## Dipeptidyl peptidase 4 (DPP4) in Bos taurus

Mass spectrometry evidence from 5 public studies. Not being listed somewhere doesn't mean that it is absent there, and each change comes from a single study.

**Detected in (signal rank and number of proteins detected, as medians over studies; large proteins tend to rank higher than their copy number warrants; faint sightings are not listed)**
- kidney; rank 72 of 5200 (1 study)
- liver; rank 220 of 720 (1 study)
- sperm; rank 770 of 1700 (1 study)

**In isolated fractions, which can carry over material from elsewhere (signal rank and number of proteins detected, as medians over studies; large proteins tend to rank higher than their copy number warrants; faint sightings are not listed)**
- uterine fluid, extracellular vesicles; rank 76 of 2100 (1 study)
- liver, membranes; rank 210 of 1000 (1 study)